# SEPTIN5 (Septin) in Macaca fascicularis [A0A2K5WKW7]

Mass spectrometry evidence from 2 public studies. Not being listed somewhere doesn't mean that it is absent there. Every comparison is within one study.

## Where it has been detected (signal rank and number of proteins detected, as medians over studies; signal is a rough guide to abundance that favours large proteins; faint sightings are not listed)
cerebral cortex — #160 of 5300 (1 study)
spinal cord — #740 of 5200 (1 study)

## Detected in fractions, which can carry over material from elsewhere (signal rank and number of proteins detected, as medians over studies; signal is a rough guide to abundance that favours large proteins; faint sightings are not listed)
cerebral cortex, synaptosomes — #28 of 7900 (1 study)